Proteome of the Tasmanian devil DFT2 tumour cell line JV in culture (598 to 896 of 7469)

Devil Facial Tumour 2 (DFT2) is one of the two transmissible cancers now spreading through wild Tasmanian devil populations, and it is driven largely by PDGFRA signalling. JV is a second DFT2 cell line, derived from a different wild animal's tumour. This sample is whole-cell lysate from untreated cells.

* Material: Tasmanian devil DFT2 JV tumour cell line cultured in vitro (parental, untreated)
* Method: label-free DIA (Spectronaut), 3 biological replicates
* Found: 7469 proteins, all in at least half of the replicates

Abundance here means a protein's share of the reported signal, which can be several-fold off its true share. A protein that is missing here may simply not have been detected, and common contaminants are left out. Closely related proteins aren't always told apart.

Laminin subunit gamma 1 (LAMC1) [G3W8T2]: 0.025%; TPD52 like 2 (TPD52L2) [G3WYD3]: 0.025%; Exportin-2 (CSE1L) [G3W7P7]: 0.025%; Proteasome subunit beta (PSMB6) [G3VIS0]: 0.025%; SH3 domain binding glutamate rich protein like (SH3BGRL) [A0A7N4NSH5]: 0.025%; Far upstream element binding protein 3 (FUBP3) [G3WSS3]: 0.025%; Serpin domain-containing protein (LOC100925942) [G3VJL7]: 0.025%; Splicing factor 3b subunit 3 (SF3B3) [A0A7N4V7V4]: 0.025%; MICOS complex subunit MIC60 (IMMT) [G3WNS3]: 0.025%; Proteasome 26S subunit, non-ATPase 11 (PSMD11) [G3X287]: 0.024%; Adenylate kinase 2 (AK2) [A0A7N4PGJ7]: 0.024%; Sorting nexin-2 (SNX2) [A0A7N4Q1B4]: 0.024%; Kinesin-like protein (KIF5B) [G3VVI3]: 0.024%.
Syntrophin beta 1 (SNTB1) [A0A7N4V6Q8]: 0.024%; Nuclear migration protein nudC (NUDC) [A0A7N4PTS4]: 0.024%; RAB2A, member RAS oncogene family (RAB2A) [A0A7N4PNJ5]: 0.024%; Methyl-CpG-binding protein 2 (MECP2) [G3W0W0]: 0.024%; ATP synthase protein 8 (ATP8) [G1FKC2]: 0.024%; CYFIP related Rac1 interactor B (CYRIB) [A0A7N4P3V5]: 0.024%; Protein phosphatase, Mg2+/Mn2+ dependent 1F (PPM1F) [G3W3N1]: 0.024%; DNA topoisomerase 2 (TOP2A) [A0A7N4PL77]: 0.024%; RRM domain-containing protein (RBMX) [A0A7N4NSL7]: 0.024%; UPF1 RNA helicase and ATPase (UPF1) [A0A7N4P5D4]: 0.024%; Bleomycin hydrolase (BLMH) [A0A7N4P2K7]: 0.024%; FACT complex subunit (SUPT16H) [G3W107]: 0.024%; NPC intracellular cholesterol transporter 2 (NPC2) [G3X357]: 0.024%.
Alpha-1,4 glucan phosphorylase (PYGL) [G3VDZ9]: 0.024%; Sodium/potassium-transporting ATPase subunit beta (ATP1B3) [A0A7N4NWI1]: 0.024%; Endonuclease domain containing 1 (ENDOD1) [G3WV10]: 0.024%; WD repeat domain 1 (WDR1) [A0A7N4V6P5]: 0.024%; Voltage dependent anion channel 3 (VDAC3) [G3X0H1]: 0.024%; Ras suppressor protein 1 (RSU1) [G3VG99]: 0.023%; C-terminal binding protein 1 (CTBP1) [G3WAR3]: 0.023%; Cytochrome c1 (CYC1) [G3VUL3]: 0.023%; SAP domain containing ribonucleoprotein (SARNP) [G3W4A9]: 0.023%; Adducin 1 (ADD1) [G3WDV8]: 0.023%; Thioredoxin domain-containing protein (TMX1) [A0A7N4NQT9]: 0.023%; J domain-containing protein (DNAJB11) [G3W8U9]: 0.023%; Phenylalanine--tRNA ligase beta subunit (FARSB) [G3WT02]: 0.023%.
Enhancer of mRNA-decapping protein 4 (EDC4) [A0A7N4NMS8]: 0.023%; Arginine--tRNA ligase, cytoplasmic (RARS1) [G3WRU8]: 0.023%; Transferrin-like domain-containing protein (LOC100915670) [G3WL58]: 0.023%; High density lipoprotein binding protein (HDLBP) [G3WGJ6]: 0.023%; Chloride intracellular channel protein (CLIC4) [A0A7N4PV14]: 0.023%; Transportin 1 (TNPO1) [A0A7N4V7L7]: 0.023%; Prolyl endopeptidase (PREP) [G3WMJ2]: 0.023%; ATP synthase subunit O, mitochondrial (ATP5PO) [G3VBA6]: 0.023%; UDP-galactose-4-epimerase (GALE) [A0A7N4PMV9]: 0.023%; Aminoacyl tRNA synthetase complex interacting multifunctional protein 1 (AIMP1) [G3VCI7]: 0.023%; G protein subunit beta 1 (GNB1) [G3WGB1]: 0.023%; Trafficking from ER to golgi regulator (TFG) [G3WK95]: 0.023%; Serine and arginine rich splicing factor 10 (SRSF10) [A0A7N4NNA4]: 0.023%.
Serpin domain-containing protein (LOC111719515) [A0A7N4P906]: 0.023%; Eukaryotic translation initiation factor 4E (EIF4E) [A0A7N4PUB3]: 0.023%; G3BP stress granule assembly factor 1 (G3BP1) [G3W2K2]: 0.022%; Low molecular weight phosphotyrosine protein phosphatase (ACP1) [A0A7N4NUJ1]: 0.022%; Calpain small subunit 1 (CAPNS1) [A0A7N4NT11]: 0.022%; Splicing factor 3b subunit 1 (SF3B1) [G3WZ55]: 0.022%; Acetyl-CoA acetyltransferase 1 (ACAT1) [G3WEN4]: 0.022%; procollagen-lysine 5-dioxygenase (PLOD3) [G3VFK0]: 0.022%; E1A binding protein p400 (EP400) [A0A7N4UX77]: 0.022%; Mitogen-activated protein kinase (MAPK3) [A0A7N4PK59]: 0.022%; Adaptor related protein complex 1 subunit beta 1 (AP1B1) [A0A7N4PQ96]: 0.022%; Cysteine and glycine rich protein 2 (CSRP2) [G3VT96]: 0.022%; Importin 7 (IPO7) [A0A7N4P2M0]: 0.022%.
Surfeit locus protein 4 (SURF4) [A0A7N4PY39]: 0.022%; protein-synthesizing GTPase (EIF2S3) [G3VYK9]: 0.022%; Core-binding factor subunit beta (CBFB) [A0A7N4V201]: 0.022%; DAZ associated protein 1 (DAZAP1) [G3WKA4]: 0.022%; Interleukin enhancer binding factor 2 (ILF2) [G3W8Q3]: 0.022%; Vacuolar protein sorting-associated protein 35 (VPS35) [G3VK89]: 0.022%; X-prolyl aminopeptidase 1 (XPNPEP1) [A0A7N4NTX8]: 0.022%; Scaffold attachment factor B (LOC100925494) [A0A7N4P600]: 0.022%; Proteasome subunit beta (PSMB2) [A0A7N4PDY5]: 0.022%; Mago homolog B, exon junction complex subunit (MAGOHB) [A0A7N4UYA1]: 0.022%; vesicle-fusing ATPase (VPS4A) [A0A7N4NGT8]: 0.022%; Calcyclin-binding protein (CACYBP) [A0A7N4NU10]: 0.022%; PDZ and LIM domain 1 (PDLIM1) [G3WKQ6]: 0.022%.
Spectrin beta, non-erythrocytic 2 (SPTBN2) [A0A7N4NGY9]: 0.022%; Beta-hexosaminidase (HEXA) [A0A7N4UYM6]: 0.022%; DNA damage-binding protein 1 (DDB1) [G3WDR5]: 0.022%; Globin family profile domain-containing protein (LOC100921760) [A0A7N4NVQ3]: 0.022%; MPN domain-containing protein (PSMD7) [G3VCB1]: 0.022%; Signal peptidase complex subunit 2 (SPCS2) [A0A7N4PTX8]: 0.022%; Ubiquitin-like protein NEDD8 (A0A7N4P3N0): 0.022%; TCTP domain-containing protein (TPT1) [A0A7N4NHE0]: 0.022%; Aminopeptidase (NPEPPS) [A0A7N4PCA8]: 0.022%; RuvB-like helicase (RUVBL1) [G3WMG7]: 0.021%; Hypoxanthine phosphoribosyltransferase (HPRT1) [A0A7N4UXA1]: 0.021%; Secretion associated Ras related GTPase 1B (SAR1B) [G3WQF3]: 0.021%; Aldehyde dehydrogenase domain-containing protein (ALDH9A1) [A0A7N4PVU4]: 0.021%.
S-phase kinase-associated protein 1 (SKP1) [G3WVY6]: 0.021%; Platelet-activating factor acetylhydrolase IB subunit alpha (PAFAH1B1) [G3WJX8]: 0.021%; CD44 antigen (CD44) [A0A7N4NJ62]: 0.021%; ATP synthase subunit (ATP5MG) [A0A7N4PNJ2]: 0.021%; formate--tetrahydrofolate ligase (MTHFD1L) [G3W9I4]: 0.021%; GOLD domain-containing protein (TMED7) [A0A7N4PUI4]: 0.021%; AB hydrolase-1 domain-containing protein (LIPA) [A0A7N4PIS3]: 0.021%; AAA+ ATPase domain-containing protein (PSMC4) [G3VHX3]: 0.021%; Cell cycle associated protein 1 (CAPRIN1) [A0A7N4NJX6]: 0.021%; Myeloid derived growth factor (MYDGF) [A0A7N4PA95]: 0.021%; RNA helicase (DHX9) [G3W358]: 0.021%; Uncharacterized protein (ATP5F1E) [G3WJH4]: 0.021%; Eukaryotic translation initiation factor 3 subunit K (EIF3K) [G3VSF1]: 0.021%.
Peptidyl-prolyl cis-trans isomerase (PIN1) [G3WB63]: 0.021%; Eukaryotic translation initiation factor 4H (EIF4H) [A0A7N4PW09]: 0.021%; Eukaryotic translation initiation factor 4C (EIF1AX) [A0A7N4PVR3]: 0.021%; Ubiquitin carboxyl-terminal hydrolase (USP14) [G3WPF3]: 0.021%; Receptor expression-enhancing protein (REEP5) [A0A7N4NWG1]: 0.021%; Ubiquitin conjugating enzyme E2 M (UBE2M) [A0A7N4P2P8]: 0.021%; Heat shock protein family H (Hsp110) member 1 (HSPH1) [G3WW63]: 0.021%; Hydroxysteroid 17-beta dehydrogenase 12 (HSD17B12) [A0A7N4PH81]: 0.021%; Integrin-linked protein kinase (ILK) [G3W679]: 0.021%; Parathymosin (PTMS) [A0A7N4PYH0]: 0.021%; Proteasome subunit alpha type (PSMA5) [G3X0Z9]: 0.021%; Splicing factor 1 (SF1) [A0A7N4V150]: 0.021%; 40S ribosomal protein S27 (RPS27L) [A0A7N4P3A0]: 0.021%.
Hydroxyacyl-CoA dehydrogenase (HADH) [A0A7N4NWL5]: 0.021%; phenylalanine--tRNA ligase (FARSA) [G3WQG8]: 0.021%; Histocompatibility minor 13 (HM13) [A0A7N4PFK3]: 0.021%; Sorcin (SRI) [A0A7N4NHN8]: 0.021%; Glucose-6-phosphate 1-dehydrogenase (G6PD) [G3VHF4]: 0.021%; ADP ribosylation factor like GTPase 1 (ARL1) [A0A7N4PWM2]: 0.021%; Acetyl-CoA acyltransferase 2 (ACAA2) [G3VDY7]: 0.021%; Ras-related protein Rab-14 (RAB14) [G3WZY8]: 0.021%; Annexin (ANXA11) [A0A7N4PRQ6]: 0.02%; ADP ribosylation factor like GTPase 8B (ARL8B) [A0A7N4V1A4]: 0.02%; Protein O-mannose kinase (POMK) [G3X2V1]: 0.02%; Pyrroline-5-carboxylate reductase (PYCR1) [A0A7N4NXQ3]: 0.02%; TNF receptor associated protein 1 (TRAP1) [G3WNX9]: 0.02%.
Adenine phosphoribosyltransferase (APRT) [A0A7N4PQ69]: 0.02%; RuvB-like helicase (RUVBL2) [A0A7N4NLN2]: 0.02%; 2',3'-cyclic-nucleotide 3'-phosphodiesterase (CNP) [A0A7N4NX73]: 0.02%; U6 snRNA-associated Sm-like protein LSm3 (LSM3) [A0A7N4NS42]: 0.02%; Actin gamma 1 (LOC100916712) [G3VA05]: 0.02%; Ras homolog family member C (A0A7N4NRU5): 0.02%; Ribosomal protein L32 (RPL32) [G3WHS6]: 0.02%; Acetyltransferase component of pyruvate dehydrogenase complex (DLAT) [G3WHY3]: 0.02%; Carnosine dipeptidase 2 (CNDP2) [G3W6F7]: 0.02%; Coatomer subunit epsilon (COPE) [A0A7N4PVN0]: 0.02%; Acidic leucine-rich nuclear phosphoprotein 32 family member (ANP32B) [A0A7N4PET0]: 0.02%; AP-2 complex subunit alpha (AP2A2) [G3VAH3]: 0.02%; Proteasome activator subunit 3 (PSME3) [A0A7N4P9V5]: 0.02%.
Leukotriene A(4) hydrolase (LTA4H) [A0A7N4P1Q4]: 0.02%; ATP binding cassette subfamily F member 1 (ABCF1) [G3VVT0]: 0.02%; Obg-like ATPase 1 (OLA1) [A0A7N4P3P7]: 0.019%; Small nuclear ribonucleoprotein G (SNRPG) [G3WGG4]: 0.019%; Proteasome subunit beta (PSMB5) [G3WKE4]: 0.019%; Proteasome 26S subunit, non-ATPase 13 (PSMD13) [A0A7N4V4H7]: 0.019%; Isocitrate dehydrogenase (IDH3A) [A0A7N4PLY4]: 0.019%; leucine--tRNA ligase (LARS1) [A0A7N4PVK2]: 0.019%; Dynactin subunit 2 (DCTN2) [G3VZL1]: 0.019%; Protein transport protein Sec61 subunit gamma (SEC61G) [G3WGP8]: 0.019%; Spermidine synthase (SRM) [A0A7N4PWH8]: 0.019%; vitamin-K-epoxide reductase (warfarin-sensitive) (VKORC1) [A0A7N4V029]: 0.019%; Utrophin (UTRN) [G3VH08]: 0.019%.
dimethylargininase (DDAH2) [G3VW52]: 0.019%; Major vault protein (MVP) [A0A7N4NSX3]: 0.019%; 26S proteasome non-ATPase regulatory subunit 8 (PSMD8) [A0A7N4NYD7]: 0.019%; ER membrane protein complex subunit 1 (EMC1) [G3W3B1]: 0.019%; Acyl-CoA dehydrogenase very long chain (ACADVL) [A0A7N4PBD0]: 0.019%; Catenin delta 1 (CTNND1) [G3WTI8]: 0.019%; Transmembrane p24 trafficking protein 10 (TMED10) [A0A7N4PJQ6]: 0.019%; Lysine--tRNA ligase (KARS1) [G3VEC0]: 0.019%; Dedicator of cytokinesis 7 (DOCK7) [A0A7N4PV85]: 0.019%; Hydroxysteroid 17-beta dehydrogenase 10 (HSD17B10) [G3VUF1]: 0.019%; DNA topoisomerase 2 (TOP2B) [A0A7N4V7U3]: 0.019%; Extended synaptotagmin 1 (ESYT1) [G3VR80]: 0.019%; RNA helicase (DHX15) [G3WDM9]: 0.019%.
Histidine--tRNA ligase, cytoplasmic (HARS1) [A0A7N4Q0E6]: 0.019%; FGGY carbohydrate kinase domain containing (FGGY) [G3VRY7]: 0.019%; Cleavage stimulation factor subunit 3 (CSTF3) [G3X135]: 0.018%; SPARC (SPARC) [A0A7N4P5G0]: 0.018%; Cortactin (CTTN) [G3VSZ1]: 0.018%; Small RNA binding exonuclease protection factor La (SSB) [G3X0V4]: 0.018%; 40S ribosomal protein S15 (RPS15) [A0A7N4NHQ4]: 0.018%; glutathione-disulfide reductase (GSR) [A0A7N4PPS9]: 0.018%; Eukaryotic translation initiation factor 4 gamma 2 (EIF4G2) [A0A7N4P9U0]: 0.018%; Coatomer subunit gamma (COPG1) [A0A7N4NKS6]: 0.018%; Dynein light chain roadblock-type 2 (DYNLRB2) [A0A7N4P281]: 0.018%; ATPase H+ transporting V0 subunit d1 (ATP6V0D1) [A0A7N4NMX3]: 0.018%; Dipeptidyl peptidase 7 (DPP7) [G3WBF6]: 0.018%.
Catalase (CAT) [G3W0A6]: 0.018%; Eukaryotic translation initiation factor 5 (EIF5) [G3WXG2]: 0.018%; Poly [ADP-ribose] polymerase (PARP1) [G3VGD6]: 0.018%; SWI/SNF related, matrix associated, actin dependent regulator of chromatin subfamily c member 1 (SMARCC1) [G3VCU6]: 0.018%; Flap endonuclease 1 (FEN1) [G3VM08]: 0.018%; Erythrocyte membrane protein band 4.1 like 2 (EPB41L2) [A0A7N4NKI0]: 0.018%; Ras-related protein Rab (RAB32) [G3W0Z9]: 0.018%; Eukaryotic peptide chain release factor subunit 1 (ETF1) [A0A7N4PT35]: 0.018%; very-long-chain enoyl-CoA reductase (TECR) [G3VD98]: 0.018%; Galactokinase 1 (GALK1) [G3WZY5]: 0.018%; AP-1 complex subunit gamma (AP1G1) [G3WYA1]: 0.018%; pyruvate carboxylase (PC) [A0A7N4PNN7]: 0.018%; Eukaryotic translation initiation factor 2A (EIF2A) [A0A7N4PKF5]: 0.018%.
Protein kinase C and casein kinase substrate in neurons 2 (PACSIN2) [A0A7N4PDD7]: 0.018%; ATP binding cassette subfamily E member 1 (ABCE1) [G3W798]: 0.018%; CAAX prenyl protease (ZMPSTE24) [G3VVZ6]: 0.018%; 26S proteasome non-ATPase regulatory subunit 2 (PSMD2) [G3VT70]: 0.018%; Tubulin polymerization promoting protein (TPPP) [A0A7N4UZT9]: 0.018%; SEC31 homolog A, COPII coat complex component (SEC31A) [A0A7N4NRT4]: 0.018%; Serine/threonine-protein phosphatase (PPP1CB) [G3W4V3]: 0.018%; Small nuclear ribonucleoprotein Sm D1 (SNRPD1) [G3WED5]: 0.018%; S-(hydroxymethyl)glutathione dehydrogenase (ADH5) [G3VXL4]: 0.018%; Casein kinase II subunit beta (CSNK2B) [A0A7N4NV50]: 0.018%; Guided entry of tail-anchored proteins factor 3, ATPase (GET3) [A0A7N4V5E7]: 0.018%; Neurocalcin delta (NCALD) [A0A7N4NL66]: 0.018%; Coronin (CORO6) [A0A7N4PF41]: 0.018%.
GDNF family receptor alpha-1 (GFRA1) [A0A7N4NUZ2]: 0.018%; Proteasome subunit beta (PSMB3) [A0A7N4PTH7]: 0.018%; SH3 domain containing GRB2 like 1, endophilin A2 (SH3GL1) [G3VCP8]: 0.018%; Transcription elongation factor (TCEA1) [A0A7N4NXV8]: 0.018%; Saccharopine dehydrogenase (putative) (SCCPDH) [A0A7N4PDD3]: 0.018%; Annexin (ANXA7) [G3VGI8]: 0.018%; RNA helicase (LOC100934572) [A0A7N4PTP8]: 0.017%; Plastin 3 (PLS3) [G3W4P2]: 0.017%; dTMP kinase (DTYMK) [A0A7N4P8C4]: 0.017%; Cytochrome c oxidase subunit 5B, mitochondrial (LOC100919989) [A0A7N4V7F1]: 0.017%; Heat shock protein family A (Hsp70) member 1 like (LOC100923174) [A0A7N4V5H2]: 0.017%; Arginyl aminopeptidase (RNPEP) [G3WDA9]: 0.017%; Collagen type XV alpha 1 chain (COL15A1) [G3WWP1]: 0.017%.
Dynactin subunit 1 (DCTN1) [A0A7N4NKZ9]: 0.017%; peptidylprolyl isomerase (FKBP3) [G3VNG2]: 0.017%; Succinate--CoA ligase (SUCLG2) [A0A7N4PID6]: 0.017%; Translin (TSN) [G3WE39]: 0.017%; Serine/threonine kinase receptor associated protein (STRAP) [G3WK02]: 0.017%; EH domain containing 4 (EHD4) [G3W149]: 0.017%; Vacuolar proton pump subunit B (ATP6V1B2) [G3WA14]: 0.017%; ATP synthase F1 subunit delta (ATP5F1D) [A0A7N4PDE7]: 0.017%; IF rod domain-containing protein (A0A7N4PGY2): 0.017%; cAMP-dependent protein kinase (PRKACA) [A0A7N4PJH8]: 0.017%; Endoplasmic reticulum resident protein 29 (G3W761): 0.017%; glutaminase (GLS) [A0A7N4NHM6]: 0.017%; Peptidase D (PEPD) [A0A7N4UZC1]: 0.017%.
DNA replication licensing factor MCM3 (MCM3) [G3WGL3]: 0.017%; Acyl-CoA dehydrogenase/oxidase C-terminal domain-containing protein (G3W0E4): 0.017%; Ribonuclease inhibitor (RNH1) [A0A7N4V273]: 0.017%; tRNA-splicing endonuclease subunit Sen34 (TSEN34) [A0A7N4NUC3]: 0.017%; DNA replication licensing factor MCM7 (MCM7) [A0A7N4NGC3]: 0.017%; Electron transfer flavoprotein subunit alpha (ETFA) [A0A7N4NXL2]: 0.017%; Ectopic P-granules 5 autophagy tethering factor (EPG5) [A0A7N4PYG9]: 0.017%; Small nuclear ribonucleoprotein E (SNRPE) [A0A7N4NGW7]: 0.017%; Nucleolar and coiled-body phosphoprotein 1 (NOLC1) [A0A7N4NW33]: 0.017%; tRNA (cytosine(34)-C(5))-methyltransferase (NSUN2) [G3WBW8]: 0.017%; Actin like 6A (ACTL6A) [G3WY20]: 0.017%; Sterol carrier protein 2 (SCP2) [A0A7N4V193]: 0.017%; SEC61 translocon subunit alpha 2 (SEC61A2) [G3W5D3]: 0.017%.
Ubiquitin-like domain-containing protein (ACAA1) [G3VX30]: 0.017%; Niban apoptosis regulator 2 (NIBAN2) [A0A7N4PQ12]: 0.017%; RRM domain-containing protein (LOC100916549) [A0A7N4NS13]: 0.016%; U1 small nuclear ribonucleoprotein C (LOC105751110) [A0A7N4PZ02]: 0.016%; Nerve growth factor receptor (NGFR) [G3VV93]: 0.016%; oxoglutarate dehydrogenase (succinyl-transferring) (OGDH) [G3WW88]: 0.016%; Serine/threonine-protein phosphatase 2A 56 kDa regulatory subunit (PPP2R5C) [A0A7N4P244]: 0.016%; Glutathione S-transferase omega (GSTO1) [G3WUY4]: 0.016%; Ribosomal protein L7 like 1 (RPL7L1) [G3WCG7]: 0.016%; Junctional cadherin 5 associated (JCAD) [G3WNR5]: 0.016%; Cathepsin L (LOC100933548) [G3W3P3]: 0.016%; RNA transcription, translation and transport factor protein (RTRAF) [A0A7N4PRE9]: 0.016%; Formin like 1 (FMNL1) [G3WCX9]: 0.016%.
Tensin 3 (TNS3) [A0A7N4PEM8]: 0.016%; RNA-binding protein 8A (RBM8A) [G3X2V4]: 0.016%; 26S proteasome non-ATPase regulatory subunit 1 (PSMD1) [A0A7N4PTJ7]: 0.016%; GTP:AMP phosphotransferase AK3, mitochondrial (AK3) [A0A7N4NTC5]: 0.016%; Serine/threonine-protein phosphatase 2A 55 kDa regulatory subunit B (PPP2R2A) [A0A7N4PDH2]: 0.016%; Tetraspanin (CD9) [G3WL51]: 0.016%; SGTA homodimerisation domain-containing protein (SGTA) [G3WEQ9]: 0.016%; Hsp90 co-chaperone Cdc37 (CDC37) [A0A7N4PV22]: 0.016%; DNA helicase (CHD4) [A0A7N4P7G9]: 0.016%; Bcl-2 Bcl-2 homology region 1-3 domain-containing protein (BAX) [A0A7N4PU30]: 0.016%; EF-hand domain-containing protein (EFHD1) [A0A7N4PYY8]: 0.016%; USO1 vesicle transport factor (USO1) [A0A7N4V244]: 0.016%; Nipsnap homolog 1 (NIPSNAP1) [A0A7N4Q1C4]: 0.016%.
Trifunctional purine biosynthetic protein adenosine-3 (GART) [G3W376]: 0.016%; Protein kinase domain-containing protein (LOC100933051) [A0A7N4Q0B5]: 0.016%; Alpha-1,4 glucan phosphorylase (PYGB) [G3WZB9]: 0.016%; Ribonucleoside-diphosphate reductase (RRM1) [G3WDV0]: 0.016%; m7GpppX diphosphatase (DCPS) [G3VH86]: 0.016%; Adducin 3 (ADD3) [G3WTH2]: 0.016%; GB1/RHD3-type G domain-containing protein (A0A7N4UZ40): 0.016%; NSF attachment protein alpha (NAPA) [A0A7N4NQK1]: 0.016%; mRNA cap guanine-N7 methyltransferase (RNMT) [A0A7N4PMF9]: 0.016%; Alpha-aspartyl dipeptidase (LOC100930436) [A0A7N4PN37]: 0.016%; Heterochromatin protein 1 binding protein 3 (HP1BP3) [A0A7N4NWR2]: 0.016%; Importin subunit alpha (KPNA6) [G3VZX6]: 0.016%; Platelet-derived growth factor (PDGF) family profile domain-containing protein (LOC116422035) [A0A7N4PKX3]: 0.016%.
E3 UFM1-protein ligase 1 (UFL1) [G3WQV2]: 0.016%; Mesencephalic astrocyte derived neurotrophic factor (MANF) [A0A7N4Q138]: 0.016%; Histone H3 (LOC100927168) [A0A7N4PNG9]: 0.016%; Signal peptidase complex catalytic subunit SEC11 (SEC11A) [G3WU22]: 0.016%; dynamin GTPase (DNM2) [G3VWD6]: 0.016%; TAR DNA-binding protein 43 (TARDBP) [A0A7N4V0Z2]: 0.016%; Hydroxymethylglutaryl-CoA synthase (HMGCS1) [A0A7N4PZ86]: 0.016%; Actin related protein 1A (ACTR1A) [A0A7N4UZD5]: 0.016%; Aldehyde dehydrogenase domain-containing protein (LOC100918961) [G3WEY3]: 0.015%; Spliceosome associated factor 3, U4/U6 recycling protein (SART3) [G3WB92]: 0.015%; Aldehyde dehydrogenase (ALDH3A2) [G3VXD5]: 0.015%; Proteasome 26S subunit, non-ATPase 6 (PSMD6) [G3WGB8]: 0.015%; Aldehyde dehydrogenase domain-containing protein (ALDH2) [G3VPT3]: 0.015%.